# Actin, cytoplasmic 1 (ACTB), Ovis aries

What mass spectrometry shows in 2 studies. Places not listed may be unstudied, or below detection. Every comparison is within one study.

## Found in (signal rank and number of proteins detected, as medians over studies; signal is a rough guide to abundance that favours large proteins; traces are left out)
- sperm  rank 94 of 580 (1 study)

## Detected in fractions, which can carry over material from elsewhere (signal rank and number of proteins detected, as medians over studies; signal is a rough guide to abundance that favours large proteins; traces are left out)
- amniotic epithelial cells, culture medium  rank 18 of 2400 (1 study)
- amniotic epithelial cells, microvesicle-depleted culture medium  rank 18 of 2100 (1 study)